## CSNK2B, Casein kinase II subunit beta in Homo sapiens (entries 1 to 299 of 899)

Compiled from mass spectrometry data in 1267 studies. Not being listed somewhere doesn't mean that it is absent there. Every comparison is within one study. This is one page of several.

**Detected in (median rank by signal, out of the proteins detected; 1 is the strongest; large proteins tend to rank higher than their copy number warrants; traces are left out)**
* iPSC-derived dopaminergic neurons	#460 of 8800 (1 study)
* Flp-In 293 cells	#470 of 7700 (1 study)
* vertebra bone marrow	#410 of 5400 (1 study)
* LP-1 cells	#550 of 8100 (1 study)
* OPM-2 cells	#580 of 8100 (1 study)
* SK-MEL-147 cells	#600 of 8000 (1 study)
* IMR-90 cells	#590 of 7500 (1 study)
* NBL-S cells	#440 of 3900 (1 study)
* colon cancer cells	#550 of 6100 (1 study)
* JHOC-5 cells	#650 of 6900 (2 studies)
* sperm	#510 of 4000 (7 studies, 200 to 1300)
* HMEC-1 cells	#470 of 3300 (1 study)
* mammary xenograft tumor (Homo sapiens with Mus musculus)	#730 of 8100 (1 study)
* JJN-3 cells	#750 of 8400 (1 study)
* SK-MEL-2 cells	#670 of 6600 (1 study)
* NLF cells	#500 of 3600 (1 study)
* SU-DIPGXIII cells	#420 of 2600 (1 study)
* HEK293 Flp-In cells	#770 of 8400 (1 study)
* LX-2 cells	#730 of 7300 (2 studies, 540 to 920)
* AC16 cells	#690 of 6500 (2 studies, 520 to 850)
* MelJuSo cells	#620 of 5000 (2 studies, 300 to 930)
* BLM cells	#780 of 7700 (1 study)
* A2780 cells	#760 of 7300 (3 studies, 710 to 1100)
* SK-MEL-239 cells	#610 of 4700 (1 study)
* ES-2 cells	#620 of 4800 (1 study)
* skin organoid epidermis	#760 of 7100 (1 study)
* pluripotent stem cells	#690 of 5600 (1 study)
* Huh7 xenograft tumor (Homo sapiens with Mus musculus)	#610 of 4400 (1 study)
* pelvis bone marrow	#690 of 5500 (1 study)
* RCC4 cells	#750 of 6300 (1 study)
* HEK293A cells	#630 of 4400 (1 study)
* iPSC-derived midbrain dopaminergic neurons	#790 of 6800 (2 studies, 500 to 1100)
* T-REx-293 cells	#810 of 7100 (2 studies, 710 to 910)
* SUP-T1 cells	#500 of 2700 (2 studies)
* stratum corneum	#570 of 3500 (1 study)
* HUVEC-CS cells	#740 of 5900 (1 study)
* 1321N1 cells	#1000 of 11000 (1 study)
* HEK293T cells (Homo sapiens with Severe acute respiratory syndrome coronavirus 2)	#710 of 5200 (1 study)
* Merkel cell carcinoma xenograft tumor (Homo sapiens with Mus musculus)	#1000 of 11000 (1 study)
* EBC-1 cells	#700 of 5000 (2 studies, 470 to 940)
* NCI-H929 cells	#920 of 8500 (1 study)
* brainstem organoids	#550 of 3000 (1 study)
* jejunal enteroids	#830 of 6700 (1 study)
* neural stem cells	#950 of 8400 (2 studies, 680 to 1200)
* diffuse intrinsic pontine glioma cells	#530 of 2600 (1 study)
* Jurkat cells	#780 of 5600 (19 studies, middle half 610 to 1000)
* RPMI-8226 cells	#730 of 4900 (3 studies, 580 to 1100)
* HAP1 cells	#880 of 7000 (12 studies, middle half 680 to 1100)
* H1975 cells	#580 of 3000 (1 study)
* LS1034 cells	#940 of 7900 (1 study)
* HEL cells	#790 of 5500 (1 study)
* JeKo-1 cells	#800 of 5500 (1 study)
* neural progenitor cells	#920 of 7300 (3 studies, 850 to 950)
* stem cell-derived islets	#740 of 4700 (1 study)
* iPSC-derived cardiomyocyte differentiation culture	#710 of 4400 (1 study)
* SK-N-BE(2) cells	#880 of 6600 (2 studies, 570 to 1200)
* AC16 cells (Homo sapiens with Severe acute respiratory syndrome coronavirus 2)	#720 of 4400 (1 study)
* LOUCY cells	#660 of 3600 (1 study)
* epithelial cells	#580 of 2900 (1 study)
* iPSC-derived cardiac cells	#900 of 6800 (1 study)
* MDA-MB-415 cells	#700 of 4000 (1 study)
* LS180 cells	#1100 of 11000 (1 study)
* skull bone marrow	#720 of 4300 (1 study)
* OCI-AML3 cells	#720 of 4300 (3 studies, 640 to 1400)
* SCaBER cells	#810 of 5400 (1 study)
* kidney endothelial cells	#1000 of 8500 (1 study)
* A431 cells	#860 of 6200 (4 studies, 710 to 960)
* QBI-293 cells	#930 of 7000 (1 study)
* iPSC-derived midbrain progenitor cells	#910 of 6700 (1 study)
* iPSC-derived neurons	#910 of 6800 (6 studies, 290 to 1200)
* brain endothelial cells	#1000 of 8500 (1 study)
* CCRF-CEM cells	#680 of 3600 (1 study)
* A431/CCKBR cells	#660 of 3500 (1 study)
* 22Rv1 cells	#800 of 5100 (9 studies, middle half 670 to 1700)
* P12-ICHIKAWA cells	#650 of 3300 (1 study)
* endothelial colony forming cells	#1000 of 8300 (1 study)
* lung endothelial cells	#1000 of 8500 (1 study)
* induced pluripotent stem cells	#950 of 7000 (20 studies, middle half 690 to 1300)
* BeWo b30 cells	#720 of 4000 (1 study)
* lung adenocarcinoma cells	#960 of 7100 (2 studies, 540 to 1400)
* lymphoma cell lines	#1100 of 9100 (1 study)
* NCI-H660 cells	#1100 of 9500 (1 study)
* NCI-H2030 cells	#870 of 5600 (2 studies, 780 to 960)
* blood outgrowth endothelial cells	#1100 of 8300 (1 study)
* IGROV1 cells	#840 of 5200 (1 study)
* A549-ACE2 cells (Homo sapiens with Severe acute respiratory syndrome coronavirus 2)	#890 of 5700 (3 studies, 820 to 4200)
* semen	#500 of 1800 (1 study)
* KBM-7 cells	#1000 of 7500 (1 study)
* OVCAR-8 cells	#920 of 6000 (3 studies, 840 to 1100)
* H460 cells	#820 of 4800 (2 studies, 790 to 850)
* HMy2.C1R cells	#1000 of 7700 (1 study)
* PEER cells	#700 of 3400 (1 study)
* leukemic stem/progenitor cells	#1100 of 7800 (1 study)
* K029A cells	#980 of 6600 (1 study)
* MD55A3 cells	#1100 of 7700 (1 study)
* AML blasts	#920 of 5800 (2 studies, 730 to 1100)
* 2102Ep cells	#690 of 3200 (1 study)
* induced neurons	#940 of 5900 (5 studies, 720 to 1100)
* Huh7 cells	#1000 of 7200 (11 studies, middle half 790 to 1400)
* MIA PaCa-2 cells	#890 of 5200 (12 studies, middle half 790 to 1200)
* C-28/I2 cells	#770 of 3800 (1 study)
* KM12SM cells	#1000 of 6700 (1 study)
* DU145 cells	#980 of 6200 (2 studies, 780 to 1200)
* prostate cancer cells	#1000 of 7100 (3 studies, 810 to 1100)
* patient-derived glioblastoma cells	#800 of 4100 (1 study)
* DAOY cells	#960 of 5900 (2 studies, 750 to 1200)
* A549-ACE2 cells	#950 of 5700 (3 studies, 860 to 4200)
* skeletal muscle organoids	#380 of 920 (1 study)
* cardiac endothelial cells	#1200 of 8400 (1 study)
* PC-3 cells	#1000 of 6400 (9 studies, middle half 840 to 1300)
* HK-2 cells	#860 of 4600 (2 studies, 840 to 880)
* liver endothelial cells	#1200 of 8400 (1 study)
* HCT-15 cells	#980 of 5900 (2 studies, 850 to 1100)
* KARPAS-45 cells	#740 of 3400 (1 study)
* KM12C cells	#1100 of 6800 (1 study)
* cerebral organoids	#970 of 5700 (8 studies, middle half 750 to 1400)
* SKOV3-IP1 cells	#1000 of 6300 (1 study)
* HPB-ALL cells	#730 of 3200 (1 study)
* K562 cells	#990 of 5900 (23 studies, middle half 770 to 1400)
* Expi293F cells	#750 of 3400 (1 study)
* HEK293T cells	#930 of 5300 (46 studies, middle half 720 to 1400)
* Ramos cells	#870 of 4500 (5 studies, 620 to 1500)
* mobilized peripheral blood CD34+ cells	#1200 of 8300 (1 study)
* NCI-H1975 cells	#970 of 5500 (2 studies, 760 to 1200)
* Huh7 cells (Homo sapiens with Poliovirus)	#550 of 1800 (1 study)
* A549-ACE2 cells (Homo sapiens with Severe acute respiratory syndrome-related coronavirus)	#990 of 5700 (1 study)
* HSB-2 cells	#760 of 3300 (1 study)
* BT12 cells	#640 of 2400 (1 study)
* HCT116 cells	#940 of 5100 (34 studies, middle half 770 to 1300)
* interventricular septum	#990 of 5400 (1 study)
* NB4 cells	#940 of 4900 (2 studies, 720 to 1200)
* peripheral blood AML blasts	#1000 of 5500 (1 study)
* A549 cells (Homo sapiens with Influenza B virus)	#980 of 5300 (1 study)
* aortic endothelial cells	#1100 of 6100 (2 studies, 990 to 1100)
* iPSC-derived skeletal muscle cells	#460 of 1200 (1 study)
* pelvis	#1000 of 5400 (1 study)
* HepG2 cells	#1000 of 5800 (21 studies, middle half 780 to 1300)
* SQ20B cells	#770 of 3200 (1 study)
* medulloblastoma tumor	#1200 of 8300 (1 study)
* SCC-25 cells	#780 of 3300 (1 study)
* LS174T cells	#940 of 4700 (2 studies, 760 to 1100)
* NCI-H1650 cells	#790 of 3300 (1 study)
* HEK293 cells	#1000 of 5700 (50 studies, middle half 770 to 1200)
* OVSAHO cells	#960 of 5000 (1 study)
* UT-7 cells	#1000 of 5900 (1 study)
* MOLT-4 cells	#1000 of 5600 (2 studies, 440 to 1600)
* pancreatic cancer cells	#1100 of 6300 (3 studies, 730 to 2700)
* lung microvascular endothelial cells	#930 of 4600 (1 study)
* SW620 cells	#980 of 5000 (6 studies, 560 to 2200)
* ovary	#830 of 3600 (2 studies, 350 to 1300)
* PSN1 cells	#1300 of 8900 (1 study)
* LNCaP cells	#1100 of 6100 (6 studies, 700 to 1700)
* MOLT-16 cells	#800 of 3400 (1 study)
* HL-60 cells	#1000 of 5400 (5 studies, 520 to 1400)
* CD4+ T cells	#1200 of 7700 (3 studies, 760 to 2700)
* cholangiocytes	#1200 of 7500 (1 study)
* BT40 cells	#950 of 4600 (1 study)
* NIH:OVCAR-3 cells	#980 of 4900 (1 study)
* LUHMES cells	#960 of 4700 (2 studies, 770 to 1200)
* BxPC-3 cells	#810 of 3300 (3 studies, 810 to 1000)
* choroid plexus organoids	#1100 of 6300 (1 study)
* ACH-3P cells	#720 of 2600 (1 study)
* ALL-SIL cells	#810 of 3300 (1 study)
* MO3.13 cells	#790 of 3200 (1 study)
* ECRF24 cells	#810 of 3300 (1 study)
* HFFF-TERT fibroblasts (Homo sapiens with human cytomegalovirus)	#1100 of 5800 (1 study)
* JSQ-3 cells	#800 of 3300 (1 study)
* umbilical vein endothelial cells	#1000 of 5400 (5 studies, 890 to 1900)
* Ewing sarcoma cells	#1200 of 7300 (1 study)
* HEL92.1.7 cells	#1100 of 5800 (1 study)
* OE33 cells	#960 of 4600 (2 studies, 600 to 1300)
* glioma stem cells	#1000 of 5300 (2 studies, 930 to 1200)
* cardiac organoids	#1000 of 5200 (2 studies, 780 to 1300)
* SK-N-BE(2) cells (Homo sapiens with Human alphaherpesvirus 3)	#1100 of 5600 (1 study)
* iPSC-derived myoblasts	#1100 of 5700 (1 study)
* HaCaT cells	#910 of 3900 (7 studies, 410 to 1900)
* WM-266-4 cells	#720 of 2500 (1 study)
* HMC3 cells	#1300 of 8100 (2 studies, 390 to 2200)
* A375 cells	#1100 of 5900 (14 studies, middle half 810 to 1300)
* SW480 cells	#1200 of 6500 (9 studies, middle half 940 to 1400)
* skull	#950 of 4200 (2 studies, 460 to 1400)
* neural stem cell spheroids	#760 of 2600 (1 study)
* A1847 cells	#980 of 4400 (1 study)
* HPNE cells	#1000 of 4900 (1 study)
* glioblastoma primary cells	#830 of 3200 (1 study)
* SET-2 cells	#1100 of 5900 (1 study)
* OVCAR-3 cells	#1300 of 7300 (3 studies, 680 to 1800)
* LPS141 cells	#1200 of 6600 (1 study)
* SH-SY5Y cells	#1300 of 7100 (15 studies, middle half 820 to 1700)
* tumor pericytes	#1100 of 5600 (1 study)
* LGG275 astrocytoma cells	#1100 of 5300 (1 study)
* frontal lobe	#810 of 3000 (1 study)
* H9 embryonic stem cells	#1000 of 4600 (1 study)
* medulloblastoma	#1300 of 7700 (2 studies, 1200 to 1400)
* cartilage chondrocytes	#830 of 3100 (1 study)
* Panc-1 cells	#1100 of 5600 (8 studies, middle half 1000 to 1400)
* organotypic epidermis	#1200 of 6700 (1 study)
* RD cells	#1300 of 7700 (2 studies, 1100 to 1600)
* SK-MEL-28 cells	#1300 of 7000 (2 studies, 1200 to 1300)
* OMM2.3 cells	#860 of 3300 (1 study)
* PL-21 cells	#1200 of 5700 (1 study)
* astrocytes	#960 of 4000 (3 studies, 950 to 2300)
* HCC1937 cells	#970 of 4100 (1 study)
* cultured cancer cells	#1400 of 8300 (1 study)
* ACHN cells	#900 of 3400 (1 study)
* triple-negative breast cancer cells	#730 of 2300 (1 study)
* jejunal mucosa	#1200 of 6400 (1 study)
* cortical organoids	#1100 of 4800 (5 studies, 570 to 2300)
* iPSC-derived cardiomyocytes	#1200 of 6100 (6 studies, 840 to 1600)
* CD34+ hematopoietic stem/progenitor cells	#1300 of 7000 (1 study)
* H1688 cells	#720 of 2200 (1 study)
* monocyte-derived mature dendritic cells	#970 of 3900 (1 study)
* HPDE cells	#780 of 2500 (1 study)
* imBMEP-A cells	#920 of 3500 (1 study)
* LNCaP-abl cells	#680 of 1900 (1 study)
* mature monocyte-derived dendritic cells	#960 of 3800 (1 study)
* MV4-11 cells	#1200 of 6300 (6 studies, 880 to 2300)
* Huh7 cells (Homo sapiens with Dengue virus)	#670 of 1800 (1 study)
* bone marrow leukemic blasts	#730 of 2200 (1 study)
* glioblastoma stem cells	#920 of 3400 (1 study)
* T24 cells	#1000 of 4400 (4 studies, 870 to 1100)
* retinal pigment epithelium	#1300 of 7100 (1 study)
* hTERT RPE-1 cells	#1300 of 7100 (3 studies, 920 to 2300)
* middle temporal gyrus	#900 of 3200 (1 study)
* RKO cells	#1100 of 5200 (9 studies, middle half 940 to 2500)
* jejunal enterocytes	#1200 of 6200 (1 study)
* head and neck squamous cell carcinoma tumor	#1500 of 9200 (1 study)
* U-87 MG cells	#1400 of 7400 (3 studies, 1200 to 3500)
* CaOV3 cells	#1100 of 5000 (1 study)
* HGEK-16 gingival keratinocytes (Homo sapiens with Aggregatibacter aphrophilus with Aggregatibacter actinomycetemcomitans)	#920 of 3300 (1 study)
* SK-N-SH cells (Homo sapiens with West Nile virus)	#900 of 3200 (1 study)
* RMG-1 cells	#800 of 2500 (1 study)
* RS4;11 cells	#1200 of 5800 (1 study)
* U937 cells	#1200 of 5400 (6 studies, 860 to 1800)
* Panc 10.05 cells	#1200 of 5500 (1 study)
* 293T cells	#1200 of 5400 (2 studies, 820 to 1500)
* Huh7 cells (Homo sapiens with Severe acute respiratory syndrome coronavirus 2)	#1200 of 5900 (2 studies, 980 to 1500)
* hESC-derived organoids	#1400 of 7200 (1 study)
* U251 cells	#1200 of 5400 (3 studies, 890 to 1300)
* coronary artery endothelial cells	#1000 of 3900 (4 studies, 670 to 1300)
* A375R cells	#1200 of 5600 (1 study)
* glioblastoma cells	#1300 of 6400 (5 studies, 610 to 2300)
* gastric cancer cell lines	#1400 of 7500 (1 study)
* WPMY-1 cells	#900 of 3100 (1 study)
* naive pluripotent stem cells	#1100 of 4300 (1 study)
* fibroblasts (Homo sapiens with human cytomegalovirus)	#1300 of 6600 (1 study)
* iPSC-derived podocytes	#950 of 3400 (1 study)
* SK-N-SH cells (Homo sapiens with Severe acute respiratory syndrome coronavirus 2)	#1100 of 4600 (1 study)
* differentiated SH-SY5Y cells	#600 of 1300 (1 study)
* KG-1 cells	#1300 of 6000 (1 study)
* OECM-1 cells	#1300 of 6700 (1 study)
* Calu-3 cells (Homo sapiens with Severe acute respiratory syndrome coronavirus 2)	#1400 of 7400 (4 studies, 1100 to 2600)
* RC-K8 cells	#1400 of 7800 (1 study)
* A549 cells	#1300 of 6200 (27 studies, middle half 1000 to 1700)
* sensorimotor cortex	#930 of 3200 (1 study)
* cortical plate	#840 of 2600 (1 study)
* tonsil	#1200 of 5000 (1 study)
* ventricular zone	#840 of 2600 (1 study)
* OCI cells	#890 of 2900 (1 study)
* BE(2)-C cells	#1200 of 5400 (2 studies, 330 to 2100)
* SCC61 cells	#960 of 3300 (1 study)
* N/TERT keratinocytes	#1100 of 4700 (1 study)
* PL45 cells	#830 of 2500 (1 study)
* HPAF-II cells	#1000 of 3800 (2 studies, 1000 to 1100)
* MOLM-13 cells	#1500 of 7600 (2 studies, 1400 to 1500)
* RPE1 cells	#1000 of 3800 (4 studies, 950 to 1800)
* SK-N-BE(2)-C cells	#1100 of 4700 (1 study)
* LN-229 cells	#900 of 2900 (1 study)
* KGN cells	#1100 of 4100 (3 studies, 980 to 1100)
* HUVEC	#1300 of 6300 (6 studies, 1100 to 2600)
* Caco-2 cells	#1200 of 4900 (6 studies, 810 to 1500)
* AsPC-1 cells	#1100 of 4000 (3 studies, 980 to 1100)
* DKFZ-BT40 cells	#1300 of 5600 (1 study)
* IMR-32 cells	#950 of 3200 (1 study)
* OV81.2 cells	#1400 of 7200 (1 study)
* SK-N-SH cells	#970 of 3300 (1 study)
* skeletal muscle fibers	#730 of 1900 (2 studies, 710 to 760)
* LM3 cells	#1200 of 5300 (1 study)
* HGEK-16 gingival keratinocytes (Homo sapiens with Aggregatibacter aphrophilus)	#980 of 3300 (1 study)
* trophoblast stem cells	#1200 of 5200 (2 studies, 1100 to 1300)
* SK-OV-3 cells	#1100 of 4400 (4 studies, 760 to 1300)
* neural retina	#480 of 810 (1 study)
* OCI-AML2 cells	#1200 of 5200 (2 studies, 700 to 1800)
* NB1 cells	#1600 of 8300 (2 studies, 560 to 2600)
* cardiac fibroblasts	#1100 of 3900 (1 study)
* meninges	#960 of 3100 (1 study)
* ovarian tumor	#1500 of 7300 (3 studies, 1200 to 1700)
* HGEK-16 gingival keratinocytes	#960 of 3100 (1 study)
* cortical neurons	#800 of 2200 (1 study)
* MKL-1 cells (Homo sapiens with Merkel cell polyomavirus)	#1100 of 3900 (1 study)
* monocyte-derived mature dendritic cells (Homo sapiens with Human alphaherpesvirus 1)	#1100 of 3900 (1 study)
* BEAS-2B cells	#1200 of 5100 (2 studies, 1100 to 1400)
* VL-17A cells	#1400 of 6100 (1 study)
* PLB-985 cells	#1300 of 5900 (1 study)
* vertebra	#1300 of 5700 (1 study)
* Calu-3 cells	#1500 of 7400 (2 studies, 1200 to 1700)
* SK-N-SH cells (Homo sapiens with Japanese encephalitis virus)	#980 of 3200 (1 study)
* peripheral blood leukemia cells	#1300 of 5600 (3 studies, 950 to 1300)
* embryonic stem cells	#1500 of 7100 (6 studies, 630 to 2500)